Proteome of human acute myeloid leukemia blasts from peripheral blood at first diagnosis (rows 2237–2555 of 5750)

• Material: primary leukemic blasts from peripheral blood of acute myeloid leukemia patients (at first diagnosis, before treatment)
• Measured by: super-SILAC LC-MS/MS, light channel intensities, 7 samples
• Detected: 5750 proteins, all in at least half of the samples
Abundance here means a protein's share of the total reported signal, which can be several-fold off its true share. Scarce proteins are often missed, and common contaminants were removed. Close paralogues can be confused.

| gene | protein | amount (ppm) | found in |
| --- | --- | --- | --- |
| HCK | Tyrosine-protein kinase HCK | 33 | 5/7 |
| LSS | Lanosterol synthase | 33 | 7/7 |
| DUSP3 | Dual specificity protein phosphatase 3 | 33 | 7/7 |
| BCKDHB | 2-oxoisovalerate dehydrogenase subunit beta, mitochondrial | 33 | 7/7 |
| CTSH | Pro-cathepsin H | 32 | 6/7 |
| AIF1 | Allograft inflammatory factor 1 | 32 | 7/7 |
| HMGN1 | Non-histone chromosomal protein HMG-14 | 32 | 7/7 |
| TOR4A | Torsin-4A | 32 | 7/7 |
| STRN3 | Striatin-3 | 32 | 7/7 |
| BROX | BRO1 domain-containing protein BROX | 32 | 7/7 |
| BRD3 | Bromodomain-containing protein 3 | 32 | 7/7 |
| LYPLAL1 | Lysophospholipase-like protein 1 | 32 | 7/7 |
| SMPD4 | Sphingomyelin phosphodiesterase 4 | 32 | 7/7 |
| PSMB7 | Proteasome subunit beta type-7 | 32 | 7/7 |
| BCCIP | BRCA2 and CDKN1A-interacting protein | 32 | 7/7 |
| LCP2 | Lymphocyte cytosolic protein 2 | 32 | 7/7 |
| LYAR | Cell growth-regulating nucleolar protein | 32 | 7/7 |
| H1-4 | Histone H1.4 | 32 | 7/7 |
| MTPAP | Poly(A) RNA polymerase, mitochondrial | 32 | 7/7 |
| LTBP1 | Latent-transforming growth factor beta-binding protein 1 | 32 | 7/7 |
| USP24 | Ubiquitin carboxyl-terminal hydrolase 24 | 32 | 7/7 |
| GMIP | GEM-interacting protein | 32 | 7/7 |
| PTDSS1 | Phosphatidylserine synthase 1 | 32 | 7/7 |
| TBL2 | Transducin beta-like protein 2 | 32 | 7/7 |
| MRPS23 | Small ribosomal subunit protein mS23 | 32 | 7/7 |
| CGGBP1 | CGG triplet repeat-binding protein 1 | 32 | 7/7 |
| ARL1 | ADP-ribosylation factor-like protein 1 | 32 | 7/7 |
| POSTN | Periostin | 32 | 7/7 |
| MPEG1 | Macrophage-expressed gene 1 protein | 32 | 4/7 |
| RRP1 | Ribosomal RNA processing protein 1 homolog A | 32 | 7/7 |
| LHPP | Phospholysine phosphohistidine inorganic pyrophosphate phosphatase | 32 | 6/7 |
| COX7A2L | Cytochrome c oxidase subunit 7A2-like, mitochondrial | 32 | 6/7 |
| TFG | Protein TFG | 32 | 7/7 |
| YBX3 | Y-box-binding protein 3 | 32 | 7/7 |
| PPP2R5D | Serine/threonine-protein phosphatase 2A 56 kDa regulatory subunit delta isoform | 32 | 7/7 |
| PLOD1 | Procollagen-lysine,2-oxoglutarate 5-dioxygenase 1 | 32 | 7/7 |
| EIF2B3 | Translation initiation factor eIF2B subunit gamma | 32 | 7/7 |
| SELP | P-selectin | 32 | 7/7 |
| FLAD1 | FAD synthase | 32 | 7/7 |
| GCSH | Glycine cleavage system H protein, mitochondrial | 31 | 7/7 |
| FCN1 | Ficolin-1 | 31 | 6/7 |
| ATAD1 | Outer mitochondrial transmembrane helix translocase | 31 | 7/7 |
| PIK3CD | Phosphatidylinositol 4,5-bisphosphate 3-kinase catalytic subunit delta isoform | 31 | 7/7 |
| RBM42 | RNA-binding protein 42 | 31 | 7/7 |
| PPAT | Amidophosphoribosyltransferase | 31 | 7/7 |
| GNG5 | Guanine nucleotide-binding protein G(I)/G(S)/G(O) subunit gamma-5 | 31 | 7/7 |
| BCKDHA | 2-oxoisovalerate dehydrogenase subunit alpha, mitochondrial | 31 | 7/7 |
| VPS18 | Vacuolar protein sorting-associated protein 18 homolog | 31 | 7/7 |
| RPF2 | Ribosome production factor 2 homolog | 31 | 7/7 |
| UBXN1 | UBX domain-containing protein 1 | 31 | 7/7 |
| HEBP2 | Heme-binding protein 2 | 31 | 7/7 |
| ACAP1 | Arf-GAP with coiled-coil, ANK repeat and PH domain-containing protein 1 | 31 | 7/7 |
| SYNE3 | Nesprin-3 | 31 | 7/7 |
| BAZ1A | Bromodomain adjacent to zinc finger domain protein 1A | 31 | 7/7 |
| GP5 | Platelet glycoprotein V | 31 | 6/7 |
| NUBP2 | Cytosolic Fe-S cluster assembly factor NUBP2 | 31 | 7/7 |
| RNF40 | E3 ubiquitin-protein ligase BRE1B | 31 | 7/7 |
| PAK1IP1 | p21-activated protein kinase-interacting protein 1 | 31 | 7/7 |
| PCID2 | PCI domain-containing protein 2 | 31 | 7/7 |
| RPIA | Ribose-5-phosphate isomerase | 31 | 7/7 |
| RAB8B | Ras-related protein Rab-8B | 31 | 7/7 |
| GTF2F1 | General transcription factor IIF subunit 1 | 31 | 7/7 |
| CCNK | Cyclin-K | 31 | 7/7 |
| DCTN3 | Dynactin subunit 3 | 31 | 7/7 |
| RBM27 | RNA-binding protein 27 | 31 | 7/7 |
| TNFAIP8 | Tumor necrosis factor alpha-induced protein 8 | 31 | 7/7 |
| DDT/DDTL | D-dopachrome decarboxylase | 31 | 7/7 |
| CHD1L | Chromodomain-helicase-DNA-binding protein 1-like | 31 | 7/7 |
| NECAP2 | Adaptin ear-binding coat-associated protein 2 | 31 | 7/7 |
| WAPL | Wings apart-like protein homolog | 31 | 7/7 |
| MRPL15 | Large ribosomal subunit protein uL15m | 31 | 7/7 |
| CD2BP2 | CD2 antigen cytoplasmic tail-binding protein 2 | 31 | 7/7 |
| RCSD1 | CapZ-interacting protein | 31 | 7/7 |
| NDUFB1 | NADH dehydrogenase [ubiquinone] 1 beta subcomplex subunit 1 | 31 | 7/7 |
| NDUFA7 | NADH dehydrogenase [ubiquinone] 1 alpha subcomplex subunit 7 | 31 | 7/7 |
| GP1BB | Platelet glycoprotein Ib beta chain | 31 | 6/7 |
| RAB5A | Ras-related protein Rab-5A | 31 | 7/7 |
| TASOR | Protein TASOR | 31 | 7/7 |
| TRAPPC3 | Trafficking protein particle complex subunit 3 | 31 | 7/7 |
| ANXA3 | Annexin A3 | 31 | 5/7 |
| ATRX | Transcriptional regulator ATRX | 31 | 7/7 |
| MPV17 | Mitochondrial inner membrane protein Mpv17 | 31 | 7/7 |
| PPIL1 | Peptidyl-prolyl cis-trans isomerase-like 1 | 31 | 7/7 |
| NOL9 | Polynucleotide 5'-hydroxyl-kinase NOL9 | 31 | 7/7 |
| AP2S1 | AP-2 complex subunit sigma | 31 | 7/7 |
| PIK3AP1 | Phosphoinositide 3-kinase adapter protein 1 | 30 | 7/7 |
| PRPF38B | Pre-mRNA-splicing factor 38B | 30 | 7/7 |
| SETX | Probable helicase senataxin | 30 | 7/7 |
| PPP4R3B | Serine/threonine-protein phosphatase 4 regulatory subunit 3B | 30 | 7/7 |
| CUL4A | Cullin-4A | 30 | 7/7 |
| MRPL45 | Large ribosomal subunit protein mL45 | 30 | 7/7 |
| FGD3 | FYVE, RhoGEF and PH domain-containing protein 3 | 30 | 7/7 |
| DDX41 | Probable ATP-dependent RNA helicase DDX41 | 30 | 7/7 |
| MORC3 | MORC family CW-type zinc finger protein 3 | 30 | 7/7 |
| PGRMC1 | Membrane-associated progesterone receptor component 1 | 30 | 7/7 |
| MAP2K3 | Dual specificity mitogen-activated protein kinase kinase 3 | 30 | 7/7 |
| NUP43 | Nucleoporin Nup43 | 30 | 7/7 |
| TUBGCP3 | Gamma-tubulin complex component 3 | 30 | 7/7 |
| GOLGA2 | Golgin subfamily A member 2 | 30 | 7/7 |
| ASMTL | Probable bifunctional dTTP/UTP pyrophosphatase/methyltransferase protein | 30 | 7/7 |
| SYNGR2 | Synaptogyrin-2 | 30 | 7/7 |
| POP1 | Ribonucleases P/MRP protein subunit POP1 | 30 | 7/7 |
| ASCC3 | Activating signal cointegrator 1 complex subunit 3 | 30 | 7/7 |
| MOB4 | MOB-like protein phocein | 30 | 7/7 |
| RELA | Transcription factor p65 | 30 | 7/7 |
| PLCB2 | 1-phosphatidylinositol 4,5-bisphosphate phosphodiesterase beta-2 | 30 | 7/7 |
| PYCR2 | Pyrroline-5-carboxylate reductase 2 | 30 | 7/7 |
| CRAT | Carnitine O-acetyltransferase | 30 | 7/7 |
| PDP1 | [Pyruvate dehydrogenase [acetyl-transferring]]-phosphatase 1, mitochondrial | 30 | 7/7 |
| ARMC8 | Armadillo repeat-containing protein 8 | 30 | 7/7 |
| PURA | Transcriptional activator protein Pur-alpha | 30 | 7/7 |
| EPDR1 | Mammalian ependymin-related protein 1 | 30 | 7/7 |
| NOL10 | Nucleolar protein 10 | 30 | 7/7 |
| CLASP2 | CLIP-associating protein 2 | 30 | 7/7 |
| ATP6V1D | V-type proton ATPase subunit D | 30 | 7/7 |
| NCF1/NCF1B/NCF1C | Neutrophil cytosol factor 1 | 30 | 7/7 |
| PAXBP1 | PAX3- and PAX7-binding protein 1 | 30 | 7/7 |
| SGTA | Small glutamine-rich tetratricopeptide repeat-containing protein alpha | 30 | 7/7 |
| P3H1 | Prolyl 3-hydroxylase 1 | 30 | 7/7 |
| FAM114A2 | Protein FAM114A2 | 29 | 7/7 |
| INTS4 | Integrator complex subunit 4 | 29 | 7/7 |
| RAB35 | Ras-related protein Rab-35 | 29 | 7/7 |
| ATP6V1G1 | V-type proton ATPase subunit G 1 | 29 | 7/7 |
| ZNF516 | Zinc finger protein 516 | 29 | 7/7 |
| RPS6KA1 | Ribosomal protein S6 kinase alpha-1 | 29 | 7/7 |
| PHIP | PH-interacting protein | 29 | 7/7 |
| SNX27 | Sorting nexin-27 | 29 | 7/7 |
| IBA57 | Iron-sulfur cluster assembly factor IBA57, mitochondrial | 29 | 7/7 |
| RCL1 | RNA 3'-terminal phosphate cyclase-like protein | 29 | 7/7 |
| SDHC | Succinate dehydrogenase cytochrome b560 subunit, mitochondrial | 29 | 7/7 |
| FBXO38 | F-box only protein 38 | 29 | 7/7 |
| EIF2B5 | Translation initiation factor eIF2B subunit epsilon | 29 | 7/7 |
| TMSB4X | Thymosin beta-4 | 29 | 6/7 |
| EXOSC4 | Exosome complex component RRP41 | 29 | 7/7 |
| GIGYF2 | GRB10-interacting GYF protein 2 | 29 | 7/7 |
| ATG3 | Ubiquitin-like-conjugating enzyme ATG3 | 29 | 7/7 |
| RAD23A | UV excision repair protein RAD23 homolog A | 29 | 7/7 |
| DHX8 | ATP-dependent RNA helicase DHX8 | 29 | 7/7 |
| PTK2B | Protein-tyrosine kinase 2-beta | 29 | 7/7 |
| MBD3 | Methyl-CpG-binding domain protein 3 | 29 | 7/7 |
| PSD4 | PH and SEC7 domain-containing protein 4 | 29 | 6/7 |
| MRPS30 | Large ribosomal subunit protein mL65 | 29 | 7/7 |
| SMAP2 | Stromal membrane-associated protein 2 | 29 | 7/7 |
| TPRKB | EKC/KEOPS complex subunit TPRKB | 29 | 7/7 |
| MOV10 | Helicase MOV-10 | 29 | 7/7 |
| UBE2O | (E3-independent) E2 ubiquitin-conjugating enzyme | 29 | 7/7 |
| PIK3R4 | Phosphoinositide 3-kinase regulatory subunit 4 | 29 | 7/7 |
| GLIPR2 | Golgi-associated plant pathogenesis-related protein 1 | 29 | 7/7 |
| PEF1 | Peflin | 29 | 7/7 |
| VPS28 | Vacuolar protein sorting-associated protein 28 homolog | 29 | 7/7 |
| DIMT1 | Dimethyladenosine transferase | 29 | 7/7 |
| EEFSEC | Selenocysteine-specific elongation factor | 29 | 7/7 |
| GMFB | Glia maturation factor beta | 29 | 7/7 |
| CUL5 | Cullin-5 | 29 | 7/7 |
| PRKAG1 | 5'-AMP-activated protein kinase subunit gamma-1 | 29 | 7/7 |
| NOP14 | Nucleolar protein 14 | 29 | 7/7 |
| WDR46 | WD repeat-containing protein 46 | 29 | 7/7 |
| SLC27A2 | Long-chain fatty acid transport protein 2 | 29 | 7/7 |
| PSMG1 | Proteasome assembly chaperone 1 | 29 | 7/7 |
| CENPC | Centromere protein C | 28 | 7/7 |
| GPATCH11 | G patch domain-containing protein 11 | 28 | 7/7 |
| DOK3 | Docking protein 3 | 28 | 7/7 |
| CARHSP1 | Calcium-regulated heat-stable protein 1 | 28 | 7/7 |
| CUTC | Copper homeostasis protein cutC homolog | 28 | 7/7 |
| ABHD12 | Lysophosphatidylserine lipase ABHD12 | 28 | 7/7 |
| GLRX5 | Glutaredoxin-related protein 5, mitochondrial | 28 | 7/7 |
| MRPL19 | Large ribosomal subunit protein bL19m | 28 | 7/7 |
| GNPDA1 | Glucosamine-6-phosphate deaminase 1 | 28 | 7/7 |
| DCAF1 | DDB1- and CUL4-associated factor 1 | 28 | 7/7 |
| MAK16 | Protein MAK16 homolog | 28 | 7/7 |
| DEF6 | Differentially expressed in FDCP 6 homolog | 28 | 7/7 |
| WDR91 | WD repeat-containing protein 91 | 28 | 7/7 |
| KPNA1 | Importin subunit alpha-5 | 28 | 7/7 |
| RASAL3 | RAS protein activator like-3 | 28 | 7/7 |
| GTPBP1 | GTP-binding protein 1 | 28 | 7/7 |
| PHC2 | Polyhomeotic-like protein 2 | 28 | 7/7 |
| VPS26B | Vacuolar protein sorting-associated protein 26B | 28 | 7/7 |
| NMI | N-myc-interactor | 28 | 7/7 |
| ZC3H14 | Zinc finger CCCH domain-containing protein 14 | 28 | 7/7 |
| INTS14 | Integrator complex subunit 14 | 28 | 7/7 |
| TERF2 | Telomeric repeat-binding factor 2 | 28 | 7/7 |
| DERA | Deoxyribose-phosphate aldolase | 28 | 7/7 |
| SNX1 | Sorting nexin-1 | 28 | 7/7 |
| CCDC93 | Coiled-coil domain-containing protein 93 | 28 | 7/7 |
| SKAP2 | Src kinase-associated phosphoprotein 2 | 28 | 6/7 |
| ANKRD44 | Serine/threonine-protein phosphatase 6 regulatory ankyrin repeat subunit B | 28 | 7/7 |
| ABCB10 | ATP-binding cassette sub-family B member 10, mitochondrial | 28 | 7/7 |
| SRGN | Serglycin | 28 | 7/7 |
| IPO4 | Importin-4 | 28 | 7/7 |
| NOL11 | Nucleolar protein 11 | 28 | 7/7 |
| POLDIP2 | Polymerase delta-interacting protein 2 | 28 | 7/7 |
| PSMB5 | Proteasome subunit beta type-5 | 28 | 7/7 |
| TMX4 | Thioredoxin-related transmembrane protein 4 | 28 | 7/7 |
| CERS2 | Ceramide synthase 2 | 28 | 7/7 |
| SUMO1 | Small ubiquitin-related modifier 1 | 27 | 7/7 |
| DNPH1 | 5-hydroxymethyl-dUMP N-hydrolase | 27 | 7/7 |
| ELAC2 | Zinc phosphodiesterase ELAC protein 2 | 27 | 7/7 |
| EXOSC6 | Exosome complex component MTR3 | 27 | 7/7 |
| IGLC3/IGLC2/IGLC1 | Immunoglobulin lambda constant 3 | 27 | 6/7 |
| PPM1A | Protein phosphatase 1A | 27 | 7/7 |
| PAXX | Protein PAXX | 27 | 7/7 |
| GSDMD | Gasdermin-D | 27 | 7/7 |
| EXOSC5 | Exosome complex component RRP46 | 27 | 7/7 |
| ARMT1 | Damage-control phosphatase ARMT1 | 27 | 7/7 |
| PCM1 | Pericentriolar material 1 protein | 27 | 7/7 |
| PLBD2 | Putative phospholipase B-like 2 | 27 | 7/7 |
| SGPL1 | Sphingosine-1-phosphate lyase 1 | 27 | 7/7 |
| SLC12A6 | Solute carrier family 12 member 6 | 27 | 7/7 |
| PLD3 | 5'-3' exonuclease PLD3 | 27 | 7/7 |
| TSR1 | Pre-rRNA-processing protein TSR1 homolog | 27 | 7/7 |
| ALDH7A1 | Alpha-aminoadipic semialdehyde dehydrogenase | 27 | 6/7 |
| PTPN11 | Tyrosine-protein phosphatase non-receptor type 11 | 27 | 7/7 |
| NME1 | Nucleoside diphosphate kinase A | 27 | 7/7 |
| CNOT9 | CCR4-NOT transcription complex subunit 9 | 27 | 7/7 |
| NDUFB3 | NADH dehydrogenase [ubiquinone] 1 beta subcomplex subunit 3 | 27 | 7/7 |
| GAPVD1 | GTPase-activating protein and VPS9 domain-containing protein 1 | 27 | 7/7 |
| MT-ATP8 | ATP synthase F(0) complex subunit 8 | 27 | 7/7 |
| DDX52 | Probable ATP-dependent RNA helicase DDX52 | 27 | 7/7 |
| IFI35 | Interferon-induced 35 kDa protein | 27 | 7/7 |
| LRCH4 | Leucine-rich repeat and calponin homology domain-containing protein 4 | 27 | 7/7 |
| MRPL46 | Large ribosomal subunit protein mL46 | 27 | 7/7 |
| LRBA | Lipopolysaccharide-responsive and beige-like anchor protein | 27 | 7/7 |
| APOM | Apolipoprotein M | 27 | 7/7 |
| PPOX | Protoporphyrinogen oxidase | 27 | 7/7 |
| NDUFA3 | NADH dehydrogenase [ubiquinone] 1 alpha subcomplex subunit 3 | 27 | 7/7 |
| SPCS1 | Signal peptidase complex subunit 1 | 27 | 7/7 |
| RRP8 | Ribosomal RNA-processing protein 8 | 27 | 7/7 |
| PTER | N-acetyltaurine hydrolase | 26 | 7/7 |
| GBP4 | Guanylate-binding protein 4 | 26 | 6/7 |
| XPC | DNA repair protein complementing XP-C cells | 26 | 7/7 |
| TMA7 | Translation machinery-associated protein 7 | 26 | 7/7 |
| EXOC1 | Exocyst complex component 1 | 26 | 7/7 |
| POLR1F | DNA-directed RNA polymerase I subunit RPA43 | 26 | 7/7 |
| NOP10 | H/ACA ribonucleoprotein complex subunit 3 | 26 | 7/7 |
| FAHD2A | Oxaloacetate tautomerase FAHD2A, mitochondrial | 26 | 7/7 |
| NDUFS4 | NADH dehydrogenase [ubiquinone] iron-sulfur protein 4, mitochondrial | 26 | 7/7 |
| SDF2L1 | Stromal cell-derived factor 2-like protein 1 | 26 | 7/7 |
| LAMTOR5 | Ragulator complex protein LAMTOR5 | 26 | 7/7 |
| FYB1 | FYN-binding protein 1 | 26 | 7/7 |
| RDH14 | Retinol dehydrogenase 14 | 26 | 7/7 |
| ROCK1 | Rho-associated protein kinase 1 | 26 | 6/7 |
| USP47 | Ubiquitin carboxyl-terminal hydrolase 47 | 26 | 7/7 |
| CCS | Copper chaperone for superoxide dismutase | 26 | 7/7 |
| COMMD3 | COMM domain-containing protein 3 | 26 | 7/7 |
| EVI2B | Protein EVI2B | 26 | 7/7 |
| SPRYD4 | SPRY domain-containing protein 4 | 26 | 7/7 |
| GK/GK3 | Glycerol kinase | 26 | 7/7 |
| MYL1/MYL3 | Myosin light chain 1/3, skeletal muscle isoform | 26 | 7/7 |
| CFD | Complement factor D | 26 | 7/7 |
| PRAM1 | PML-RARA-regulated adapter molecule 1 | 26 | 5/7 |
| EBP | 3-beta-hydroxysteroid-Delta(8),Delta(7)-isomerase | 26 | 7/7 |
| SYTL1 | Synaptotagmin-like protein 1 | 26 | 7/7 |
| NUP35 | Nucleoporin NUP35 | 26 | 7/7 |
| DHX29 | ATP-dependent RNA helicase DHX29 | 26 | 7/7 |
| AATF | Protein AATF | 26 | 7/7 |
| APOBEC3C | DNA dC->dU-editing enzyme APOBEC-3C | 26 | 7/7 |
| DDX51 | ATP-dependent RNA helicase DDX51 | 26 | 7/7 |
| UFC1 | Ubiquitin-fold modifier-conjugating enzyme 1 | 26 | 7/7 |
| TOR1A | Torsin-1A | 26 | 7/7 |
| RAB3A | Ras-related protein Rab-3A | 26 | 7/7 |
| NOP9 | Nucleolar protein 9 | 26 | 7/7 |
| MRPS7 | Small ribosomal subunit protein uS7m | 26 | 7/7 |
| LRPAP1 | Alpha-2-macroglobulin receptor-associated protein | 25 | 7/7 |
| PRPF38A | Pre-mRNA-splicing factor 38A | 25 | 7/7 |
| ZC3HC1 | Zinc finger C3HC-type protein 1 | 25 | 7/7 |
| RINT1 | RAD50-interacting protein 1 | 25 | 7/7 |
| LEMD3 | Inner nuclear membrane protein Man1 | 25 | 7/7 |
| DBN1 | Drebrin | 25 | 7/7 |
| CHMP2A | Charged multivesicular body protein 2a | 25 | 7/7 |
| DCTN4 | Dynactin subunit 4 | 25 | 7/7 |
| MFN2 | Mitofusin-2 | 25 | 7/7 |
| MCU | Calcium uniporter protein, mitochondrial | 25 | 7/7 |
| HAGH | Hydroxyacylglutathione hydrolase, mitochondrial | 25 | 7/7 |
| IKZF1 | DNA-binding protein Ikaros | 25 | 7/7 |
| MED23 | Mediator of RNA polymerase II transcription subunit 23 | 25 | 7/7 |
| BOD1L1 | Biorientation of chromosomes in cell division protein 1-like 1 | 25 | 7/7 |
| PIN1 | Peptidyl-prolyl cis-trans isomerase NIMA-interacting 1 | 25 | 7/7 |
| GPKOW | G-patch domain and KOW motifs-containing protein | 25 | 7/7 |
| CENPV | Centromere protein V | 25 | 7/7 |
| RAB4A | Ras-related protein Rab-4A | 25 | 7/7 |
| ACOX3 | Peroxisomal acyl-coenzyme A oxidase 3 | 25 | 7/7 |
| TMA16 | Translation machinery-associated protein 16 | 25 | 7/7 |
| EED | Polycomb protein EED | 25 | 7/7 |
| MRPL28 | Large ribosomal subunit protein bL28m | 25 | 7/7 |
| COL6A1 | Collagen alpha-1(VI) chain | 25 | 6/7 |
| MAN2C1 | Alpha-mannosidase 2C1 | 25 | 7/7 |
| ARFGEF1 | Brefeldin A-inhibited guanine nucleotide-exchange protein 1 | 25 | 7/7 |
| NEDD8 | Ubiquitin-like protein NEDD8 | 25 | 7/7 |
| VKORC1L1 | Vitamin K epoxide reductase complex subunit 1-like protein 1 | 25 | 7/7 |
| SAP30BP | SAP30-binding protein | 25 | 7/7 |
| MAPKAPK3 | MAP kinase-activated protein kinase 3 | 25 | 7/7 |
| VPS26C | Vacuolar protein sorting-associated protein 26C | 25 | 7/7 |
| ISYNA1 | Inositol-3-phosphate synthase 1 | 25 | 7/7 |
| FAF1 | FAS-associated factor 1 | 25 | 7/7 |
| RRM1 | Ribonucleoside-diphosphate reductase large subunit | 25 | 7/7 |
| RRAGC | Ras-related GTP-binding protein C | 25 | 7/7 |
| VPS37B | Vacuolar protein sorting-associated protein 37B | 25 | 7/7 |
| GBA1 | Lysosomal acid glucosylceramidase | 25 | 6/7 |
| GNPAT | Dihydroxyacetone phosphate acyltransferase | 25 | 7/7 |
| SDCBP | Syntenin-1 | 25 | 7/7 |
| NARS2 | Asparaginyl-tRNA synthetase | 25 | 7/7 |
| IDE | Insulin-degrading enzyme | 25 | 7/7 |
| NRDC | Nardilysin | 25 | 7/7 |
| MRPL13 | Large ribosomal subunit protein uL13m | 25 | 7/7 |
| FN3KRP | Ketosamine-3-kinase | 25 | 7/7 |
| ADPRS | ADP-ribosylhydrolase ARH3 | 25 | 7/7 |
| SRPK1 | SRSF protein kinase 1 | 25 | 7/7 |
| UPF2 | Regulator of nonsense transcripts 2 | 25 | 7/7 |
| STX12 | Syntaxin-12 | 25 | 7/7 |
| MTHFD1L | Monofunctional C1-tetrahydrofolate synthase, mitochondrial | 24 | 7/7 |
| COMMD4 | COMM domain-containing protein 4 | 24 | 7/7 |
| CHMP4A | Charged multivesicular body protein 4a | 24 | 7/7 |
| CPD | Carboxypeptidase D | 24 | 7/7 |
| WIPF1 | WAS/WASL-interacting protein family member 1 | 24 | 7/7 |
| FHOD1 | FH1/FH2 domain-containing protein 1 | 24 | 7/7 |
| SPIN1 | Spindlin-1 | 24 | 7/7 |
| ARGLU1 | Arginine and glutamate-rich protein 1 | 24 | 7/7 |
| EXOC4 | Exocyst complex component 4 | 24 | 7/7 |
| TBC1D5 | TBC1 domain family member 5 | 24 | 7/7 |